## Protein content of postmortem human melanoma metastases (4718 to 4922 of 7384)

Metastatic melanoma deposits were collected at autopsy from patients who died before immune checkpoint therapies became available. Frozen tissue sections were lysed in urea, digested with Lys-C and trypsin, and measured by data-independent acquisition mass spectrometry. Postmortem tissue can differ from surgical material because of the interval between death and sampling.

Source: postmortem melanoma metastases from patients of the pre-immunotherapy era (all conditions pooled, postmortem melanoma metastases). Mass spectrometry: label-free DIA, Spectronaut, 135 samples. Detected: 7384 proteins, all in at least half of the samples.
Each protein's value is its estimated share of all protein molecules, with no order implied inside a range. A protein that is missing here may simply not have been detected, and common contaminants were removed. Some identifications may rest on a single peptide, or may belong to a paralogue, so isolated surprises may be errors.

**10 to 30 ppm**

| gene name | protein id |
| --- | --- |
| AAGAB | Q6PD74 |
| ACACA | Q13085 |
| ACE | P12821 |
| ACSL5 | Q9ULC5 |
| ADARB1 | P78563 |
| ADPRH | P54922 |
| AFAP1L2 | Q8N4X5 |
| AIG1 | Q9NVV5 |
| APOM | O95445 |
| APP | P05067 |
| AQP1 | P29972 |
| ARIH2 | O95376 |
| ATP6V0A2 | Q9Y487 |
| ATXN7L3B | Q96GX2 |
| AVL9 | Q8NBF6 |
| BBS7 | Q8IWZ6 |
| BCCIP | Q9P287 |
| BCL9 | O00512 |
| BPI | P17213 |
| BRD8 | Q9H0E9 |
| BUD23 | O43709 |
| C11orf96 | Q7Z7L8 |
| C18orf63 | Q68DL7 |
| C19orf12 | Q9NSK7 |
| CAPN7 | Q9Y6W3 |
| CBX8 | Q9HC52 |
| CC2D1A | Q6P1N0 |
| CD53 | P19397 |
| CDC16 | Q13042 |
| CDC26 | Q8NHZ8 |
| CEACAM1 | P13688 |
| CEP44 | Q9C0F1 |
| CFAP298 | P57076 |
| CLC | Q05315 |
| CNIH1 | O95406 |
| CNOT4 | O95628 |
| CNTN4 | Q8IWV2 |
| COA4 | Q9NYJ1 |
| COG8 | Q96MW5 |
| COMMD1 | Q8N668 |
| CPM | P14384 |
| CYB5R2 | Q6BCY4 |
| CYP2J2 | P51589 |
| DCTN5 | Q9BTE1 |
| DDX47 | Q9H0S4 |
| DHX37 | Q8IY37 |
| DIAPH2 | O60879 |
| DNMT1 | P26358 |
| DNTTIP2 | Q5QJE6 |
| EI24 | O14681 |
| EMP3 | P54852 |
| EP300 | Q09472 |
| ERCC1 | P07992 |
| EXOSC3 | Q9NQT5 |
| FARS2 | O95363 |
| FCGR2A | P12318 |
| FDX2 | Q6P4F2 |
| FLYWCH1 | Q4VC44 |
| FMNL3 | Q8IVF7 |
| GABPA | Q06546 |
| GAK | O14976 |
| GALNT7 | Q86SF2 |
| GIMAP5 | Q96F15 |
| GOSR1 | O95249 |
| GPM6B | Q13491 |
| GSKIP | Q9P0R6 |
| GTF3C3 | Q9Y5Q9 |
| GUSB | P08236 |
| GYPA | P02724 |
| HAAO | P46952 |
| HAO1 | Q9UJM8 |
| HBS1L | Q9Y450 |
| HIP1R | O75146 |
| HLA-DMB | P28068 |
| HMGCS1 | Q01581 |
| HMGXB3 | Q12766 |
| HOMER3 | Q9NSC5 |
| HSCB | Q8IWL3 |
| HSD17B7 | P56937 |
| HSPA12B | Q96MM6 |
| IDUA | P35475 |
| IFIT5 | Q13325 |
| IGF1R | P08069 |
| IGLV1-40 | P01703 |
| IMP3 | Q9NV31 |
| INPP4B | O15327 |
| INTS11 | Q5TA45 |
| INTS7 | Q9NVH2 |
| IRF9 | Q00978 |
| ITGA7 | Q13683 |
| ITSN1 | Q15811 |
| LIG3 | P49916 |
| LPA | P08519 |
| LTV1 | Q96GA3 |
| MACF1 | Q9UPN3 |
| MALT1 | Q9UDY8 |
| MAN1B1 | Q9UKM7 |
| MANBAL | Q9NQG1 |
| MBLAC2 | Q68D91 |
| MDC1 | Q14676 |
| METTL14 | Q9HCE5 |
| METTL26 | Q96S19 |
| MGMT | P16455 |
| MLANA | Q16655 |
| MOCS1 | Q9NZB8 |
| MRPL16 | Q9NX20 |
| MRPS21 | P82921 |
| MRTFB | Q9ULH7 |
| NCALD | P61601 |
| NCF2 | P19878 |
| NMNAT1 | Q9HAN9 |
| NOS3 | P29474 |
| NRP2 | O60462 |
| NUDT2 | P50583 |
| OGFR | Q9NZT2 |
| OR1F2P | Q96R84 |
| ORMDL3 | Q8N138 |
| OSBPL5 | Q9H0X9 |
| OSBPL9 | Q96SU4 |
| PABPN1 | Q86U42 |
| PADI2 | Q9Y2J8 |
| PAK4 | O96013 |
| PBRM1 | Q86U86 |
| PDRG1 | Q9NUG6 |
| PIK3C3 | Q8NEB9 |
| PIK3CA | P42336 |
| PKLR | P30613 |
| PLA2G4A | P47712 |
| PLPP3 | O14495 |
| PLVAP | Q9BX97 |
| PNKD | Q8N490 |
| PNO1 | Q9NRX1 |
| POLE3 | Q9NRF9 |
| POLR1E | Q9GZS1 |
| POP1 | Q99575 |
| POP7 | O75817 |
| PPIP5K2 | O43314 |
| PRKAB1 | Q9Y478 |
| PRKG1 | Q13976 |
| PRP4K | Q13523 |
| PRRC2B | Q5JSZ5 |
| PVR | P15151 |
| PWP2 | Q15269 |
| RAB5IF | Q9BUV8 |
| RAI1 | Q7Z5J4 |
| RAPH1 | Q70E73 |
| RCSD1 | Q6JBY9 |
| REPS1 | Q96D71 |
| RETREG2 | Q8NC44 |
| RFTN1 | Q14699 |
| RGS10 | O43665 |
| RHAG | Q02094 |
| RNASEH2C | Q8TDP1 |
| RNF14 | Q9UBS8 |
| RNF181 | Q9P0P0 |
| RNF20 | Q5VTR2 |
| RPP30 | P78346 |
| RRAS2 | P62070 |
| RRP8 | O43159 |
| RSRC1 | Q96IZ7 |
| RSRC2 | Q7L4I2 |
| RTF2 | Q9BY42 |
| RTN2 | O75298 |
| SAMD1 | Q6SPF0 |
| SCLY | Q96I15 |
| SCRN2 | Q96FV2 |
| SERPINE1 | P05121 |
| SKIC2 | Q15477 |
| SLC12A9 | Q9BXP2 |
| SLC66A3 | Q8N755 |
| SMARCD2 | Q92925 |
| SMIM1 | B2RUZ4 |
| SORBS1 | Q9BX66 |
| STBD1 | O95210 |
| STK3 | Q13188 |
| STK38 | Q15208 |
| TAB1 | Q15750 |
| TBCEL | Q5QJ74 |
| TDRKH | Q9Y2W6 |
| TEAD1 | P28347 |
| TLE3 | Q04726 |
| TMEM63A | O94886 |
| TMEM87B | Q96K49 |
| TPRG1L | Q5T0D9 |
| TRAPPC1 | Q9Y5R8 |
| TSPAN14 | Q8NG11 |
| TTC4 | O95801 |
| UBA7 | P41226 |
| UBE2F | Q969M7 |
| UEVLD | Q8IX04 |
| USE1 | Q9NZ43 |
| UTP11 | Q9Y3A2 |
| UTP25 | Q68CQ4 |
| VARS2 | Q5ST30 |
| VPS53 | Q5VIR6 |
| VRK1 | Q99986 |
| VWA5A | O00534 |
| WDR24 | Q96S15 |
| WDR33 | Q9C0J8 |
| WDR74 | Q6RFH5 |
| YY1 | P25490 |
| ZC3H11A | O75152 |
| ZC3H14 | Q6PJT7 |
| ZMAT2 | Q96NC0 |
| ZW10 | O43264 |